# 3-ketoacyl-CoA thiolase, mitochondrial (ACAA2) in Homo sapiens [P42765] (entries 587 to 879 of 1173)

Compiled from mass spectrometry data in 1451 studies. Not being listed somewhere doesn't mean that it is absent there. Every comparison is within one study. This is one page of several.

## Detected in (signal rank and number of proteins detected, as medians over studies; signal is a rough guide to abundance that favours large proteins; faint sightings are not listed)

  endothelial colony forming cells	no. 1600 of 8300 (1 study)
  bone marrow mesenchymal progenitor cells	no. 1000 of 3500 (1 study)
  HCC1937 cells	no. 1100 of 4100 (1 study)
  high-grade glioma	no. 1000 of 3500 (2 studies, 900 to 1100)
  pluripotent stem cell-derived neurons	no. 1100 of 4100 (1 study)
  2102Ep cells	no. 980 of 3200 (1 study)
  A673 cells	no. 1300 of 5900 (2 studies, 850 to 1800)
  aortic smooth muscle cells	no. 1300 of 5300 (1 study)
  H1944 cells	no. 900 of 2700 (1 study)
  glioma stem cells	no. 1600 of 8500 (2 studies, 710 to 2500)
  MOLM-13 cells	no. 1200 of 4800 (4 studies, 840 to 1400)
  Hs 766T cells	no. 860 of 2400 (2 studies, 780 to 940)
  articular chondrocytes	no. 1500 of 7200 (1 study)
  UM-UC-3 cells	no. 1100 of 4100 (2 studies, 790 to 1500)
  gastric tumor stroma	no. 690 of 1500 (1 study)
  umbilical vein endothelial cells	no. 1300 of 5400 (5 studies, 800 to 2100)
  myoblasts (Homo sapiens with Zika virus)	no. 1000 of 3300 (1 study)
  carotid atherosclerotic plaque	no. 980 of 3000 (2 studies, 960 to 990)
  hCMEC/D3 cells	no. 1300 of 5500 (2 studies, 940 to 1700)
  prefrontal cortex	no. 720 of 1600 (3 studies, 390 to 860)
  ECRF24 cells	no. 1000 of 3300 (1 study)
  QBI-293 cells	no. 1500 of 7000 (1 study)
  bone marrow-derived mesenchymal stromal cells	no. 460 of 650 (1 study)
  KM12L4a cells	no. 1300 of 5600 (1 study)
  SK-N-BE(2)-C cells	no. 1200 of 4700 (1 study)
  retina	no. 1200 of 4100 (2 studies, 980 to 1300)
  HFF-1 cells	no. 1200 of 4700 (4 studies, 720 to 1600)
  THP-1 cells (Homo sapiens with Semliki Forest virus)	no. 1300 of 4900 (1 study)
  UT-7 cells	no. 1400 of 5900 (1 study)
  MEG-01 cells	no. 1600 of 7300 (2 studies, 1000 to 2100)
  Capan-2 cells	no. 890 of 2400 (3 studies, 800 to 1300)
  LOUCY cells	no. 1100 of 3600 (1 study)
  U251 cells	no. 1300 of 5400 (3 studies, 860 to 1500)
  HL-60 cells	no. 1300 of 4800 (2 studies, 1100 to 1400)
  alveoli	no. 690 of 1400 (1 study)
  OSU-CLL cells	no. 530 of 840 (1 study)
  pancreatic cancer cell lines	no. 1100 of 3500 (1 study)
  HCA2 fibroblasts	no. 820 of 2000 (1 study)
  OMM2.5 cells	no. 1100 of 3400 (1 study)
  Huh7 xenograft tumor (Homo sapiens with Mus musculus)	no. 1200 of 4400 (1 study)
  neurons	no. 1400 of 5800 (1 study)
  RPE1 cells	no. 1200 of 4200 (2 studies, 930 to 1500)
  iPSC-derived neuronal cells	no. 1600 of 7600 (1 study)
  P12-ICHIKAWA cells	no. 1100 of 3300 (1 study)
  H1299 cells	no. 1600 of 7300 (3 studies, 800 to 2100)
  A549-ACE2 cells	no. 1400 of 5700 (3 studies, 810 to 2100)
  SK-BR-3 cells	no. 1400 of 5600 (3 studies, 1100 to 3200)
  HEK293T cells (Homo sapiens with Severe acute respiratory syndrome coronavirus 2)	no. 1400 of 5200 (1 study)
  tonsil	no. 1400 of 5000 (1 study)
  MEL202 R625G-DEG cells	no. 1700 of 7900 (1 study)
  occipital cortex	no. 1200 of 3800 (1 study)
  MDA-MB-231 cells	no. 1300 of 4500 (35 studies, middle half 960 to 1500)
  infrarenal aorta	no. 930 of 2300 (1 study)
  HFFF-TERT fibroblasts (Homo sapiens with human cytomegalovirus)	no. 1500 of 5800 (1 study)
  MCF7 and T47D cells	no. 1700 of 7400 (1 study)
  oral squamous cell carcinoma	no. 1300 of 4600 (1 study)
  neutrophils	no. 1100 of 3100 (4 studies, 570 to 1300)
  WM-266-4 cells	no. 960 of 2500 (1 study)
  A549-ACE2 cells (Homo sapiens with Severe acute respiratory syndrome coronavirus 2)	no. 1500 of 5700 (3 studies, 890 to 2000)
  Expi293F cells	no. 1100 of 3400 (1 study)
  skeletal muscle organoids	no. 590 of 920 (1 study)
  MelJuSo cells	no. 1400 of 5000 (2 studies, 1000 to 1700)
  KURAMOCHI cells	no. 1400 of 5100 (1 study)
  iPSC-derived dopaminergic neurons	no. 1800 of 8800 (1 study)
  limbal epithelial stem cells	no. 1300 of 4100 (1 study)
  HFE cells	no. 810 of 1700 (1 study)
  HCT-15 cells	no. 1500 of 5400 (1 study)
  HFF cells infected with parasites (Toxoplasma gondii with Homo sapiens)	no. 1300 of 4000 (1 study)
  epidermis of skin equivalent	no. 1200 of 3700 (1 study)
  OV231 cells	no. 1700 of 7200 (1 study)
  blood neutrophils	no. 1200 of 3800 (9 studies, middle half 1100 to 1300)
  femoral artery	no. 1200 of 3600 (1 study)
  MDA-MB-436 cells	no. 810 of 1600 (1 study)
  BLM cells	no. 1800 of 7700 (1 study)
  HEK293T cells	no. 1500 of 5400 (41 studies, middle half 1100 to 1800)
  SET-2 cells	no. 1600 of 5900 (1 study)
  IGROV1 cells	no. 1500 of 5200 (1 study)
  head and neck squamous cell carcinoma tumor	no. 1900 of 9200 (1 study)
  A549-ACE2 cells (Homo sapiens with Severe acute respiratory syndrome-related coronavirus)	no. 1500 of 5700 (1 study)
  A375 cells	no. 1600 of 5900 (14 studies, middle half 1100 to 2100)
  brain microvascular endothelial cells	no. 1400 of 4900 (5 studies, 1100 to 1500)
  WI-38 cells	no. 1000 of 2500 (1 study)
  melanoma tumor	no. 1100 of 2700 (1 study)
  HEL92.1.7 cells	no. 1600 of 5800 (1 study)
  low-density neutrophils	no. 1200 of 3200 (1 study)
  epidermis	no. 670 of 1000 (1 study)
  HT-1080 cells	no. 1500 of 5000 (5 studies, 1000 to 2400)
  placenta	no. 830 of 1600 (3 studies, 560 to 830)
  PNT1A cells	no. 1500 of 5300 (1 study)
  Caki-1 cells	no. 1200 of 3400 (1 study)
  A549 cells (Homo sapiens with Simian adenovirus Y25 with Severe acute respiratory syndrome coronavirus 2)	no. 1700 of 6400 (1 study)
  foreskin fibroblasts	no. 1200 of 3000 (3 studies, 770 to 2200)
  embryoid bodies	no. 1800 of 7200 (1 study)
  small airway	no. 1100 of 2600 (1 study)
  Jurkat cells	no. 1700 of 6300 (16 studies, middle half 1400 to 2200)
  intervertebral disc	no. 800 of 1400 (1 study)
  WPMY-1 cells	no. 1200 of 3100 (1 study)
  tumor pericytes	no. 1600 of 5600 (1 study)
  SW1710 cells	no. 1100 of 2500 (1 study)
  brain organoids (Homo sapiens with Oropouche virus)	no. 1600 of 5200 (1 study)
  MO3.13 cells	no. 930 of 1800 (4 studies, 860 to 1100)
  CuFi-5 cells	no. 1300 of 3700 (1 study)
  BJ fibroblasts	no. 1100 of 2500 (1 study)
  endometrial organoids	no. 720 of 1100 (1 study)
  HFFF2 cells	no. 1800 of 6700 (1 study)
  trophoblast stem cells	no. 1600 of 5200 (2 studies, 990 to 2200)
  MD55A3 cells	no. 1900 of 7700 (1 study)
  HPDE cells	no. 1100 of 2500 (1 study)
  KM12C cells	no. 1800 of 6800 (1 study)
  meninges	no. 1200 of 2800 (2 studies, 880 to 1500)
  CFPAC-1 cells	no. 1000 of 2200 (2 studies, 930 to 1200)
  breast cell lines	no. 1100 of 2300 (1 study)
  HMC3 cells	no. 2000 of 8100 (2 studies, 1900 to 2100)
  T-ALL cells	no. 1600 of 4800 (2 studies, 880 to 2200)
  blood	no. 1100 of 2200 (2 studies, 320 to 1800)
  alveolar type 2 epithelial cells	no. 1200 of 2600 (1 study)
  cerebellar cortex	no. 880 of 1500 (1 study)
  H1688 cells	no. 1100 of 2200 (1 study)
  HFE145 cells	no. 1100 of 2400 (1 study)
  BT-474 cells	no. 1800 of 5800 (4 studies, 1200 to 2900)
  1BR3-hTERT cells	no. 2000 of 7400 (1 study)
  temporal lobe	no. 1400 of 3800 (1 study)
  U-87 MG cells	no. 1700 of 5200 (4 studies, 1400 to 1700)
  HFF-1 cells (Homo sapiens with Monkeypox virus)	no. 1300 of 3000 (1 study)
  mural thrombus	no. 1000 of 1700 (1 study)
  neural stem cell spheroids	no. 1200 of 2600 (1 study)
  patient-derived glioblastoma cells	no. 1500 of 4100 (1 study)
  OECM-1 cells	no. 2000 of 6700 (1 study)
  N/TERT-1 keratinocytes	no. 2000 of 6900 (1 study)
  LGG275 astrocytoma cells	no. 1800 of 5300 (1 study)
  ACHN cells	no. 1400 of 3400 (1 study)
  keratinocytes	no. 1600 of 4200 (3 studies, 590 to 2200)
  blood platelets	no. 1400 of 3200 (3 studies, 1300 to 1800)
  lung airway cells	no. 950 of 1500 (1 study)
  BJ-5ta cells	no. 2000 of 6400 (1 study)
  SNU-423 cells	no. 2000 of 6600 (1 study)
  MDA-MB-231-LM2 cells	no. 1900 of 5600 (1 study)
  K562 cells	no. 2000 of 6200 (20 studies, middle half 860 to 2800)
  SW1990 cells	no. 2100 of 7000 (1 study)
  AC16 cells (Homo sapiens with Severe acute respiratory syndrome coronavirus 2)	no. 1700 of 4400 (1 study)
  EBC-1 cells	no. 1800 of 5000 (2 studies)
  THP-1 macrophages (Homo sapiens with Vaccinia virus)	no. 2200 of 7200 (1 study)
  mammary xenograft tumor (Homo sapiens with Mus musculus)	no. 2300 of 8100 (1 study)
  NCI-H1568 cells	no. 2200 of 7200 (1 study)
  olfactory neuroepithelial cells	no. 1400 of 2900 (1 study)
  SK-MEL-239 cells	no. 1800 of 4700 (1 study)
  urine	no. 1200 of 2300 (2 studies, 1100 to 1300)
  NCI-H1650 cells	no. 1500 of 3300 (1 study)
  SK-MEL-147 cells	no. 2300 of 8000 (1 study)
  HFFF2 cells (Homo sapiens with Human betaherpesvirus 5)	no. 2200 of 6800 (1 study)
  triple-negative breast cancer cells	no. 1300 of 2300 (1 study)
  SUP-T1 cells	no. 1500 of 3100 (1 study)
  NIH:OVCAR-3 cells	no. 1900 of 4900 (1 study)
  parietal cortex	no. 1600 of 3700 (1 study)
  HLE-B3 cells	no. 1800 of 4600 (1 study)
  DU145 cells	no. 2100 of 6200 (2 studies, 2100 to 2200)
  endometrium	no. 1700 of 4000 (1 study)
  PC-3 cells	no. 2200 of 6600 (8 studies, middle half 2000 to 3000)
  SW48 cells	no. 1600 of 3400 (1 study)
  iPSC-derived midbrain progenitor cells	no. 2300 of 6700 (1 study)
  oral squamous cell carcinoma tissue	no. 1200 of 1700 (1 study)
  gingival crevicular fluid (Homo sapiens with microbial community)	no. 1400 of 2500 (1 study)
  BeWo b30 cells	no. 1800 of 4000 (1 study)
  esophageal epithelium	no. 1400 of 2500 (1 study)
  T47D cells	no. 2000 of 4800 (7 studies, 1400 to 2700)
  EGI-1 cells	no. 2200 of 5800 (1 study)
  SU-DIPGXIII cells	no. 1500 of 2600 (1 study)
  hTERT RPE-1 cells	no. 2500 of 7100 (3 studies, 2500 to 4500)
  H1975 cells	no. 1600 of 3000 (1 study)
  LNCaP-abl cells	no. 1300 of 1900 (1 study)
  platelets	no. 1800 of 3500 (4 studies, 1000 to 2200)
  bronchial epithelial cells	no. 2000 of 4600 (2 studies)
  MCF7-TR cells	no. 1700 of 3100 (1 study)
  MDA-MB-415 cells	no. 1900 of 4000 (1 study)
  cortical neurons	no. 1400 of 2200 (1 study)
  BEAS-2B cells	no. 2200 of 5100 (2 studies, 1600 to 2700)
  KARPAS-45 cells	no. 1800 of 3400 (1 study)
  NUGC-4 cells	no. 1500 of 2300 (1 study)
  OE19 cells	no. 1800 of 3200 (1 study)
  bronchial epithelial cells (Homo sapiens with Severe acute respiratory syndrome-related coronavirus)	no. 2300 of 5400 (1 study)
  carotid artery	no. 1500 of 2200 (1 study)
  OV81.2 cells	no. 2700 of 7200 (1 study)
  bronchial epithelial cells (Homo sapiens with Severe acute respiratory syndrome coronavirus 2)	no. 2400 of 5400 (1 study)
  LN-18 cells	no. 1500 of 2300 (1 study)
  KM12SM cells	no. 2600 of 6700 (1 study)
  cholangiocytes	no. 2800 of 7500 (1 study)
  22Rv1 cells	no. 2600 of 6000 (4 studies, 300 to 3200)
  Ishikawa cells	no. 2800 of 6800 (1 study)
  organotypic epidermis	no. 2700 of 6700 (1 study)
  glioblastoma stem cells	no. 1900 of 2900 (2 studies, 1400 to 2300)
  spleen	no. 2000 of 3200 (1 study)
  telencephalic organoids	no. 2700 of 5900 (1 study)
  urothelial cells	no. 3000 of 7500 (1 study)
  OKF6/TERT1 cells	no. 2300 of 4100 (1 study)
  K029A cells	no. 2900 of 6600 (1 study)
  A375R cells	no. 2700 of 5600 (1 study)
  HCT116 cells	no. 2900 of 6100 (16 studies, middle half 2500 to 4300)
  TIG-3 cells	no. 3000 of 6700 (1 study)
  urothelial cells (Homo sapiens with BK polyomavirus)	no. 3200 of 7500 (1 study)
  LN-229 cells	no. 2000 of 2900 (1 study)
  RERF-LC-KJ cells	no. 2200 of 3300 (1 study)
  prostate cancer cells	no. 4000 of 9600 (1 study)
  CHME3 cells	no. 2500 of 3800 (1 study)
  LM2 cells	no. 3700 of 7400 (1 study)
  MOLT-4 cells	no. 3500 of 6100 (1 study)
  SCC13 cells	no. 3000 of 4400 (1 study)
  skin organoid epidermis	no. 3800 of 7100 (1 study)
  WM239A cells	no. 4100 of 7200 (1 study)
  H441 cells	no. 4300 of 7600 (1 study)
  LNCaP AI cells	no. 4100 of 6700 (1 study)
  OVCAR-8 cells	no. 4100 of 6600 (1 study)
  A-498 cells	no. 4300 of 7400 (1 study)
  A431 cells	no. 5400 of 7900 (1 study)

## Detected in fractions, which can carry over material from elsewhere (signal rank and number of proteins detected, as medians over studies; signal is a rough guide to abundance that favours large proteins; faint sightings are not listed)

  SH-SY5Y cells, mitochondria	no. 15 of 3000 (1 study)
  liver, low-speed pellet	no. 17 of 3600 (1 study)
  liver, RIPA-insoluble fraction	no. 12 of 1600 (1 study)
  liver, mitochondria	no. 19 of 480 (1 study)
  adipocytes, mitochondria	no. 40 of 2000 (1 study)
  liver, RIPA-soluble fraction	no. 83 of 2200 (1 study)
  HAP1 cells, mitochondria	no. 99 of 2700 (1 study)
  U2OS cells, mitochondria	no. 89 of 2100 (1 study)
  fibroblasts, mitochondria	no. 95 of 2300 (1 study)
  liver, microsomes	no. 130 of 3800 (1 study)
  liver, S9 fraction	no. 62 of 850 (1 study)
  K562 cells, mitochondria soluble fraction	no. 100 of 2200 (1 study)
  primary hepatocytes, culture medium	no. 66 of 870 (1 study)
  kidney tubulointerstitium, extracellular matrix-enriched fraction	no. 92 of 1500 (1 study)
  K562 cells, mitochondria	no. 140 of 3100 (1 study)
  HEK293 cells, mitochondria	no. 140 of 2900 (7 studies, 41 to 380)
  U2OS cells, mitochondrial membranes	no. 170 of 3600 (1 study)
  BV-173 cells, cell surface	no. 140 of 2500 (1 study)
  retinal pigment epithelium, mitochondria-enriched fraction	no. 190 of 4100 (1 study)
  glomerulus, cellular fraction	no. 140 of 2300 (1 study)
  kidney organoids, extracellular matrix	no. 200 of 3500 (1 study)
  kidney tubulointerstitium, cellular fraction	no. 160 of 2000 (1 study)
  kidney organoids, cellular fraction	no. 240 of 4100 (1 study)
  MIA PaCa-2 cells, soluble fraction	no. 170 of 2000 (1 study)
  HepG2 cells, mitochondria	no. 170 of 1700 (1 study)
  iPSC-derived cortical neurons, insoluble fraction	no. 230 of 3200 (1 study)
  lung cancer cell lines, culture medium	no. 260 of 4100 (1 study)
  skeletal muscle, mitochondria-enriched fraction	no. 150 of 1100 (1 study)
  glomerulus, extracellular matrix-enriched fraction	no. 150 of 1100 (1 study)
  U2OS cells, mitochondria-enriched membranes	no. 290 of 3900 (1 study)
  trophectoderm stem cells, nanovesicles	no. 220 of 2100 (1 study)
  substantia nigra, synaptosomes	no. 160 of 1100 (1 study)
  induced pluripotent stem cells, mitochondria-enriched membranes	no. 300 of 3300 (1 study)
  MIA PaCa-2 cells, cell surface	no. 200 of 1300 (1 study)
  fibroblasts, mitochondria-enriched membranes	no. 310 of 3100 (1 study)
  RPMI 8226 cells, cell surface	no. 320 of 2900 (2 studies, 300 to 330)
  MDS-L cells, nucleus	no. 290 of 2400 (1 study)
  blood serum, depleted of abundant proteins	no. 210 of 1200 (1 study)
  HEK293F cells, microsomes	no. 380 of 3500 (1 study)
  engineered vascular tissue, soluble extract	no. 570 of 8100 (1 study)
  IMR-90 cells, insoluble fraction	no. 550 of 7300 (1 study)
  cancer-associated fibroblasts, culture medium	no. 410 of 4100 (1 study)
  DiFi cells, extracellular nanoparticles	no. 240 of 1300 (1 study)
  MCF7 cells, nucleus	no. 210 of 980 (1 study)
  Brodmann area 39 cortex, sarkosyl-insoluble fraction	no. 230 of 1200 (1 study)
  pancreatic cancer cell lines, culture medium	no. 440 of 4100 (1 study)
  adipocytes, culture medium	no. 270 of 1600 (1 study)
  1411H cells, culture medium	no. 220 of 990 (1 study)
  angular gyrus, sarkosyl-insoluble fraction	no. 620 of 7500 (1 study)
  BLaER1 cells, chromatin	no. 500 of 4800 (1 study)
  iPSC-derived astrocytes, culture medium	no. 410 of 3100 (1 study)
  white matter, extracellular vesicles	no. 440 of 3500 (1 study)
  HEK293 cells, nucleoplasm	no. 440 of 3400 (1 study)
  cingulate gyrus, sarkosyl-insoluble fraction	no. 250 of 1100 (1 study)
  frontal cortex, high-speed pellet	no. 260 of 1100 (1 study)
  blood plasma, extracellular vesicles	no. 410 of 2700 (2 studies, 220 to 590)
  iPSC-derived cardiomyocytes, culture medium	no. 310 of 1500 (1 study)
  fibroblasts, organelles	no. 660 of 6700 (1 study)
  colorectal cancer cell lines, culture medium	no. 520 of 4100 (1 study)
  angular gyrus, Sarkosyl-soluble fraction	no. 520 of 4000 (1 study)
  HEK293 cells, soluble fraction	no. 540 of 4300 (1 study)
  HEK293 cells, exported nanoparticle-condensate complexes	no. 420 of 2500 (1 study)
  LoVo cells, culture medium	no. 400 of 2100 (1 study)
  HEK293T cells, mitochondria	no. 460 of 2800 (3 studies, 190 to 520)
  MDA-MB-231 cells, culture medium	no. 360 of 1700 (2 studies, 83 to 650)
  BEL-1 cells, cell surface	no. 430 of 2300 (1 study)
  plasma cells, cell surface	no. 530 of 3500 (1 study)
  fibroblasts, nucleus	no. 730 of 6600 (1 study)
  cerebral cortex, synaptoneurosomes	no. 670 of 5400 (1 study)
  glioblastoma cells, culture medium	no. 440 of 2300 (1 study)
  fibroblasts, organelles (Homo sapiens with Murine respirovirus)	no. 750 of 6700 (1 study)
  TOM-1 cells, cell surface	no. 450 of 2300 (1 study)
  myeloma plasma cells, cell surface	no. 430 of 2000 (1 study)
  retina, lysis buffer extract	no. 650 of 4400 (1 study)
  L363 cells, cell surface	no. 540 of 3000 (1 study)
  Jurkat cells, extracellular vesicles	no. 680 of 4600 (1 study)
  spinal cord, synaptoneurosomes	no. 760 of 5500 (1 study)
  PANC-1 cells, cell surface	no. 390 of 1400 (1 study)
  RS4;11 cells, cell surface	no. 530 of 2600 (1 study)
  MCF7 cells, membrane and organelle fraction	no. 440 of 1800 (1 study)